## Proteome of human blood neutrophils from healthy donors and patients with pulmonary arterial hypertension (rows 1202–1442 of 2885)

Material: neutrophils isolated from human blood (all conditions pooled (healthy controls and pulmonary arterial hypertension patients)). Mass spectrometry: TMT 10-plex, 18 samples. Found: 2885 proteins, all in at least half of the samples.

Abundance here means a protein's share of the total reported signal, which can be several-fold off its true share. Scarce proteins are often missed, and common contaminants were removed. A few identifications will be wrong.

gene_name	accession	description	abundance (%)	seen_in
H1-3	P16402	Histone H1.3	0.017	18/18
MTMR3	Q13615	Phosphatidylinositol-3,5-bisphosphate 3-phosphatase MTMR3	0.017	18/18
SLCO4C1	Q6ZQN7	Solute carrier organic anion transporter family member 4C1	0.017	18/18
TNFAIP8L2	Q6P589	Tumor necrosis factor alpha-induced protein 8-like protein 2	0.017	18/18
LILRA3	Q8N6C8	Leukocyte immunoglobulin-like receptor subfamily A member 3	0.017	18/18
TRAPPC9	Q96Q05	Trafficking protein particle complex subunit 9	0.017	18/18
PICALM	Q13492	Phosphatidylinositol-binding clathrin assembly protein	0.017	18/18
NDUFV1	P49821	NADH dehydrogenase [ubiquinone] flavoprotein 1, mitochondrial	0.017	18/18
SBF1	O95248	Myotubularin-related protein 5	0.017	18/18
EEF1B2	P24534	Elongation factor 1-beta	0.017	18/18
TAPBP	O15533	Tapasin	0.017	18/18
DLST	P36957	Dihydrolipoyllysine-residue succinyltransferase component of 2-oxoglutarate dehydrogenase complex, mitochondrial	0.017	18/18
DENR	O43583	Density-regulated protein	0.017	18/18
DKC1	O60832	H/ACA ribonucleoprotein complex subunit DKC1	0.017	18/18
WDFY4	Q6ZS81	WD repeat- and FYVE domain-containing protein 4	0.017	18/18
DBR1	Q9UK59	Lariat debranching enzyme	0.017	18/18
DHRS1	Q96LJ7	Dehydrogenase/reductase SDR family member 1	0.017	18/18
PTPN11	Q06124	Tyrosine-protein phosphatase non-receptor type 11	0.017	18/18
SH3GLB1	Q9Y371	Endophilin-B1	0.017	18/18
TBL1XR1	Q9BZK7	F-box-like/WD repeat-containing protein TBL1XR1	0.017	18/18
LYPLA1	O75608	Acyl-protein thioesterase 1	0.017	18/18
AP3M1	Q9Y2T2	AP-3 complex subunit mu-1	0.017	18/18
PNN	Q9H307	Pinin	0.017	18/18
PCYT1A	C9JEJ2	Choline-phosphate cytidylyltransferase A	0.017	18/18
PBDC1	Q9BVG4	Protein PBDC1	0.017	18/18
DCUN1D1	Q96GG9	DCN1-like protein 1	0.017	18/18
TPM1	H0YK48	Tropomyosin alpha-1 chain	0.017	18/18
TXNDC17	Q9BRA2	Thioredoxin domain-containing protein 17	0.017	18/18
PSTPIP1	O43586	Proline-serine-threonine phosphatase-interacting protein 1	0.017	18/18
HINT1	P49773	Adenosine 5'-monophosphoramidase HINT1	0.017	18/18
MATR3	A8MXP9	Matrin-3	0.017	18/18
CUL1	Q13616	Cullin-1	0.017	18/18
LIMS1	P48059	LIM and senescent cell antigen-like-containing domain protein 1	0.017	18/18
SEMA4D	Q92854	Semaphorin-4D	0.017	18/18
ECI1	P42126	Enoyl-CoA delta isomerase 1, mitochondrial	0.017	18/18
CSNK2A2	P19784	Casein kinase II subunit alpha'	0.017	18/18
AGPS	O00116	Alkyldihydroxyacetonephosphate synthase, peroxisomal	0.017	18/18
GLUL	P15104	Glutamine synthetase	0.017	18/18
SEC22B	O75396	Vesicle-trafficking protein SEC22b	0.017	18/18
RCC1	P18754	Regulator of chromosome condensation	0.017	18/18
PCNA	P12004	Proliferating cell nuclear antigen	0.017	18/18
DCPS	Q96C86	m7GpppX diphosphatase	0.017	18/18
SUCLG2	Q96I99	Succinate--CoA ligase [GDP-forming] subunit beta, mitochondrial	0.017	18/18
ITPR2	Q14571	Inositol 1,4,5-trisphosphate-gated calcium channel ITPR2	0.016	18/18
QDPR	P09417	Dihydropteridine reductase	0.016	18/18
SUPT16H	Q9Y5B9	FACT complex subunit SPT16	0.016	18/18
NPTN	Q9Y639	Neuroplastin	0.016	18/18
SUMO3	A8MU27	Small ubiquitin-related modifier 3	0.016	18/18
ADO	Q96SZ5	2-aminoethanethiol dioxygenase	0.016	18/18
CREBBP	Q92793	CREB-binding protein	0.016	18/18
UBE2V2	Q15819	Ubiquitin-conjugating enzyme E2 variant 2	0.016	18/18
GNAI3	P08754	Guanine nucleotide-binding protein G(i) subunit alpha-3	0.016	18/18
DNAJB11	Q9UBS4	DnaJ homolog subfamily B member 11	0.016	18/18
SIRT2	Q8IXJ6	NAD-dependent protein deacetylase sirtuin-2	0.016	18/18
IGHA1	P01876	Immunoglobulin heavy constant alpha 1	0.016	18/18
ANP32E	Q9BTT0	Acidic leucine-rich nuclear phosphoprotein 32 family member E	0.016	18/18
PREB	Q9HCU5	Guanine nucleotide-exchange factor SEC12	0.016	18/18
FTH1	P02794	Ferritin heavy chain	0.016	18/18
PITPNM1	O00562	Membrane-associated phosphatidylinositol transfer protein 1	0.016	18/18
STX7	O15400	Syntaxin-7	0.016	18/18
LAMP1	P11279	Lysosome-associated membrane glycoprotein 1	0.016	18/18
DDX46	Q7L014	Probable ATP-dependent RNA helicase DDX46	0.016	18/18
HDHD2	Q9H0R4	Haloacid dehalogenase-like hydrolase domain-containing protein 2	0.016	18/18
STAT1	P42224	Signal transducer and activator of transcription 1-alpha/beta	0.016	18/18
ATE1	O95260	Arginyl-tRNA--protein transferase 1	0.016	18/18
TUBA4A	P68366	Tubulin alpha-4A chain	0.016	18/18
RPS10P5	Q9NQ39	Putative ribosomal protein eS10-like	0.016	9/18
SHMT1	P34896	Serine hydroxymethyltransferase, cytosolic	0.016	18/18
ARFGEF1	Q9Y6D6	Brefeldin A-inhibited guanine nucleotide-exchange protein 1	0.016	18/18
ABHD5	Q8WTS1	1-acylglycerol-3-phosphate O-acyltransferase ABHD5	0.016	18/18
FARSB	Q9NSD9	Phenylalanine--tRNA ligase beta subunit	0.016	18/18
FUBP1	B4DT31	Far upstream element-binding protein 1	0.016	18/18
SEPHS1	P49903	Selenide, water dikinase 1	0.016	18/18
FGD3	Q5JSP0	FYVE, RhoGEF and PH domain-containing protein 3	0.016	18/18
ETF1	P62495	Eukaryotic peptide chain release factor subunit 1	0.016	18/18
EXOC2	Q96KP1	Exocyst complex component 2	0.016	18/18
AKR1C3	P42330	Aldo-keto reductase family 1 member C3	0.016	18/18
VAMP8	Q9BV40	Vesicle-associated membrane protein 8	0.016	18/18
GATD3	P0DPI2	Glutamine amidotransferase-like class 1 domain-containing protein 3, mitochondrial	0.016	18/18
MIA3	Q5JRA6	Transport and Golgi organization protein 1 homolog	0.016	18/18
CHD4	Q14839	Chromodomain-helicase-DNA-binding protein 4	0.016	18/18
CASP4	P49662	Caspase-4	0.016	18/18
PARP1	P09874	Poly [ADP-ribose] polymerase 1	0.016	18/18
RAB5B	P61020	Ras-related protein Rab-5B	0.016	18/18
GAA	P10253	Lysosomal alpha-glucosidase	0.016	18/18
PACS1	Q6VY07	Phosphofurin acidic cluster sorting protein 1	0.016	18/18
CD177	Q8N6Q3	CD177 antigen	0.016	18/18
EWSR1	Q01844	RNA-binding protein EWS	0.016	18/18
LSM2	Q9Y333	U6 snRNA-associated Sm-like protein LSm2	0.016	18/18
GPCPD1	Q9NPB8	Glycerophosphocholine phosphodiesterase GPCPD1	0.016	18/18
EXOC1	Q9NV70	Exocyst complex component 1	0.016	18/18
HTATIP2	Q9BUP3	Protein HTATIP2	0.016	18/18
MESD	Q14696	LRP chaperone MESD	0.016	18/18
TKFC	Q3LXA3	Triokinase/FMN cyclase	0.016	18/18
MAGT1	Q9H0U3	Dolichyl-diphosphooligosaccharide--protein glycosyltransferase subunit MAGT1	0.016	18/18
OGFRL1	Q5TC84	Opioid growth factor receptor-like protein 1	0.016	18/18
LGALS3BP	Q08380	Galectin-3-binding protein	0.016	18/18
PRKACB	P22694	cAMP-dependent protein kinase catalytic subunit beta	0.016	9/18
ADD1	P35611	Alpha-adducin	0.016	18/18
BLVRA	P53004	Biliverdin reductase A	0.015	18/18
CTSZ	Q9UBR2	Cathepsin Z	0.015	18/18
TPD52L2	O43399	Tumor protein D54	0.015	18/18
RAB21	Q9UL25	Ras-related protein Rab-21	0.015	18/18
NUDT3	O95989	Diphosphoinositol polyphosphate phosphohydrolase 1	0.015	18/18
CNPY3	Q9BT09	Protein canopy homolog 3	0.015	18/18
PHKA2	P46019	Phosphorylase b kinase regulatory subunit alpha, liver isoform	0.015	18/18
TRAPPC12	Q8WVT3	Trafficking protein particle complex subunit 12	0.015	18/18
RNASE3	P12724	Eosinophil cationic protein	0.015	18/18
HVCN1	Q96D96	Voltage-gated hydrogen channel 1	0.015	18/18
PHYKPL	Q8IUZ5	5-phosphohydroxy-L-lysine phospho-lyase	0.015	18/18
COL14A1	Q05707	Collagen alpha-1(XIV) chain	0.015	18/18
EED	O75530	Polycomb protein EED	0.015	18/18
CMAS	Q8NFW8	N-acylneuraminate cytidylyltransferase	0.015	18/18
ELMOD2	Q8IZ81	ELMO domain-containing protein 2	0.015	18/18
EXOC5	O00471	Exocyst complex component 5	0.015	18/18
INPP5B	P32019	Type II inositol 1,4,5-trisphosphate 5-phosphatase	0.015	18/18
PFAS	O15067	Phosphoribosylformylglycinamidine synthase	0.015	18/18
RBP7	B1AQ60	Retinoid-binding protein 7	0.015	18/18
MTHFS	P49914	5-formyltetrahydrofolate cyclo-ligase	0.015	18/18
UQCRB	P14927	Cytochrome b-c1 complex subunit 7	0.015	18/18
DDX1	Q92499	ATP-dependent RNA helicase DDX1	0.015	18/18
ACTBL2	Q562R1	Beta-actin-like protein 2	0.015	18/18
TYMP	P19971	Thymidine phosphorylase	0.015	18/18
EP300	Q09472	Histone acetyltransferase p300	0.015	18/18
WDFY1	Q8IWB7	WD repeat and FYVE domain-containing protein 1	0.015	18/18
GLRX3	O76003	Glutaredoxin-3	0.015	18/18
SCRN1	Q12765	Secernin-1	0.015	18/18
GAK	O14976	Cyclin-G-associated kinase	0.015	18/18
NAE1	Q13564	NEDD8-activating enzyme E1 regulatory subunit	0.015	18/18
HMGCL	P35914	Hydroxymethylglutaryl-CoA lyase, mitochondrial	0.015	18/18
PTPN12	Q05209	Tyrosine-protein phosphatase non-receptor type 12	0.015	18/18
M0R2C6	M0R2C6	serine--tRNA ligase	0.015	18/18
EIF4G2	D3DQV9	Eukaryotic translation initiation factor 4 gamma 2	0.015	18/18
FKBP4	Q02790	Peptidyl-prolyl cis-trans isomerase FKBP4	0.015	18/18
AGFG1	P52594	Arf-GAP domain and FG repeat-containing protein 1	0.015	18/18
OSBPL1A	Q9BXW6	Oxysterol-binding protein-related protein 1	0.015	18/18
EIF3K	Q9UBQ5	Eukaryotic translation initiation factor 3 subunit K	0.015	18/18
CANT1	Q8WVQ1	Soluble calcium-activated nucleotidase 1	0.015	18/18
LPCAT2	Q7L5N7	Lysophosphatidylcholine acyltransferase 2	0.015	18/18
SPTLC2	O15270	Serine palmitoyltransferase 2	0.015	18/18
PRDX4	Q13162	Peroxiredoxin-4	0.015	18/18
SGTA	O43765	Small glutamine-rich tetratricopeptide repeat-containing protein alpha	0.015	18/18
CCDC93	Q567U6	Coiled-coil domain-containing protein 93	0.015	18/18
KCTD12	Q96CX2	BTB/POZ domain-containing protein KCTD12	0.015	18/18
GOLGA2	Q08379	Golgin subfamily A member 2	0.015	18/18
LUC7L3	J3KPP4	Cisplatin resistance-associated overexpressed protein, isoform CRA_b	0.014	18/18
CTDP1	Q9Y5B0	RNA polymerase II subunit A C-terminal domain phosphatase	0.014	18/18
MANF	P55145	Mesencephalic astrocyte-derived neurotrophic factor	0.014	18/18
CYTH1	Q15438	Cytohesin-1	0.014	18/18
RPS18	P62269	Small ribosomal subunit protein uS13	0.014	18/18
ARHGAP30	Q7Z6I6	Rho GTPase-activating protein 30	0.014	18/18
ARL8B	Q9NVJ2	ADP-ribosylation factor-like protein 8B	0.014	18/18
RAB24	Q969Q5	Ras-related protein Rab-24	0.014	18/18
ARF5	P84085	ADP-ribosylation factor 5	0.014	18/18
ATP5PD	O75947	ATP synthase peripheral stalk subunit d, mitochondrial	0.014	18/18
LMTK2	Q8IWU2	Serine/threonine-protein kinase LMTK2	0.014	18/18
USP47	Q96K76	Ubiquitin carboxyl-terminal hydrolase 47	0.014	18/18
AOAH	C9J8T1	Acyloxyacyl hydrolase small subunit	0.014	18/18
NUP50	Q9UKX7	Nuclear pore complex protein Nup50	0.014	18/18
STT3B	Q8TCJ2	Dolichyl-diphosphooligosaccharide--protein glycosyltransferase subunit STT3B	0.014	18/18
DDAH1	O94760	N(G),N(G)-dimethylarginine dimethylaminohydrolase 1	0.014	18/18
MACF1	H3BQK9	Microtubule-actin cross-linking factor 1, isoforms 1/2/3/5	0.014	18/18
RPL6	Q02878	Large ribosomal subunit protein eL6	0.014	18/18
SKP1	E5RJR5	S-phase kinase-associated protein 1	0.014	18/18
SEC24C	P53992	Protein transport protein Sec24C	0.014	18/18
PRKACA	P17612	cAMP-dependent protein kinase catalytic subunit alpha	0.014	9/18
SOS2	Q07890	Son of sevenless homolog 2	0.014	18/18
GTPBP1	O00178	GTP-binding protein 1	0.014	18/18
SCAF4	O95104	SR-related and CTD-associated factor 4	0.014	18/18
NIF3L1	Q9GZT8	NIF3-like protein 1	0.014	18/18
STRN3	Q13033	Striatin-3	0.014	18/18
RPL18	J3QQ67	60S ribosomal protein L18	0.014	18/18
RNASEL	Q05823	2-5A-dependent ribonuclease	0.014	18/18
PAK1	Q13153	Serine/threonine-protein kinase PAK 1	0.014	18/18
PPP2R4	B4DZF8	Serine/threonine-protein phosphatase 2A activator	0.014	9/18
DYNLL1	P63167	Dynein light chain 1, cytoplasmic	0.014	18/18
NCK1	P16333	SH2/SH3 adapter protein NCK1	0.014	18/18
DUSP22	Q9NRW4	Dual specificity protein phosphatase 22	0.014	18/18
DOCK5	Q9H7D0	Dedicator of cytokinesis protein 5	0.014	18/18
XPO7	E9PEN8	Exportin-7	0.014	18/18
PMM2	O15305	Phosphomannomutase 2	0.014	18/18
LGALS1	P09382	Galectin-1	0.014	18/18
RALA	P11233	Ras-related protein Ral-A	0.014	18/18
CISD2	D6RCF4	CDGSH iron-sulfur domain-containing protein 2	0.014	18/18
SRSF1	J3KTL2	Serine/arginine-rich-splicing factor 1	0.014	18/18
SRRT	Q9BXP5	Serrate RNA effector molecule homolog	0.014	18/18
RPL30	P62888	Large ribosomal subunit protein eL30	0.014	18/18
SKIC8	Q9GZS3	Superkiller complex protein 8	0.014	18/18
MINDY2	Q8NBR6	Ubiquitin carboxyl-terminal hydrolase MINDY-2	0.014	18/18
SEC24D	O94855	Protein transport protein Sec24D	0.014	18/18
CYB5R1	Q9UHQ9	NADH-cytochrome b5 reductase 1	0.014	18/18
DDX42	Q86XP3	ATP-dependent RNA helicase DDX42	0.014	18/18
ALOX5AP	P20292	Arachidonate 5-lipoxygenase-activating protein	0.014	18/18
SRP14	P37108	Signal recognition particle 14 kDa protein	0.014	18/18
MYCBP2	J3KPZ3	Probable E3 ubiquitin-protein ligase MYCBP2	0.014	18/18
TTR	P02766	Transthyretin	0.014	18/18
SUPT5H	O00267	Transcription elongation factor SPT5	0.014	18/18
SYNJ1	J3KQV8	Synaptojanin-1	0.014	18/18
IQSEC1	C9JMG9	IQ motif and SEC7 domain-containing protein 1	0.014	18/18
CMPK1	P30085	UMP-CMP kinase	0.014	18/18
CD44	P16070	CD44 antigen	0.014	18/18
REL	Q04864	Proto-oncogene c-Rel	0.014	18/18
CEACAM1	P13688	Cell adhesion molecule CEACAM1	0.014	18/18
MTREX	P42285	Exosome RNA helicase MTR4	0.013	18/18
ACP1	P24666	Low molecular weight phosphotyrosine protein phosphatase	0.013	18/18
RPL8	P62917	Large ribosomal subunit protein uL2	0.013	18/18
RAB3GAP1	Q15042	Rab3 GTPase-activating protein catalytic subunit	0.013	18/18
PSMC4	P43686	26S proteasome regulatory subunit 6B	0.013	18/18
SLTM	Q9NWH9	SAFB-like transcription modulator	0.013	18/18
WNK1	F5H2M7	Serine/threonine-protein kinase WNK1	0.013	18/18
SELL	P14151	L-selectin	0.013	18/18
RPS3	P23396	Small ribosomal subunit protein uS3	0.013	18/18
NUP37	Q8NFH4	Nucleoporin Nup37	0.013	18/18
ENPP4	Q9Y6X5	Bis(5'-adenosyl)-triphosphatase ENPP4	0.013	18/18
ABHD14B	Q96IU4	Putative protein-lysine deacylase ABHD14B	0.013	18/18
RASSF2	P50749	Ras association domain-containing protein 2	0.013	18/18
DDX6	P26196	Probable ATP-dependent RNA helicase DDX6	0.013	18/18
DOK3	Q7L591	Docking protein 3	0.013	18/18
ACAD9	Q9H845	Complex I assembly factor ACAD9, mitochondrial	0.013	18/18
CLEC5A	Q9NY25	C-type lectin domain family 5 member A	0.013	18/18
SPCS3	P61009	Signal peptidase complex subunit 3	0.013	18/18
ASMTL	O95671	Probable bifunctional dTTP/UTP pyrophosphatase/methyltransferase protein	0.013	18/18
ATP5F1C	P36542	ATP synthase F(1) complex subunit gamma, mitochondrial	0.013	18/18
CBX1	P83916	Chromobox protein homolog 1	0.013	18/18
DPP9	Q86TI2	Dipeptidyl peptidase 9	0.013	18/18
NIPSNAP3A	Q9UFN0	Protein NipSnap homolog 3A	0.013	18/18
DNPEP	E7ETB3	Aspartyl aminopeptidase	0.013	18/18
UFD1	Q92890	Ubiquitin recognition factor in ER-associated degradation protein 1	0.013	18/18
RPL12	P30050	Large ribosomal subunit protein uL11	0.013	18/18
ELMO2	B4DRL5	Engulfment and cell motility protein 2	0.013	18/18
TXNDC12	O95881	Thioredoxin domain-containing protein 12	0.013	18/18
NAP1L1	P55209	Nucleosome assembly protein 1-like 1	0.013	18/18
ATP5ME	P56385	ATP synthase F(0) complex subunit e, mitochondrial	0.013	18/18
STAMBP	O95630	STAM-binding protein	0.013	18/18
RNF20	Q5VTR2	E3 ubiquitin-protein ligase BRE1A	0.013	18/18
CNOT1	A5YKK6	CCR4-NOT transcription complex subunit 1	0.013	18/18
AP2A2	O94973	AP-2 complex subunit alpha-2	0.013	18/18
ACOT11	Q8WXI4	Acyl-coenzyme A thioesterase 11	0.013	18/18
SORD	Q00796	Sorbitol dehydrogenase	0.013	18/18
DCTN4	Q9UJW0	Dynactin subunit 4	0.013	18/18
SAP18	O00422	Histone deacetylase complex subunit SAP18	0.013	18/18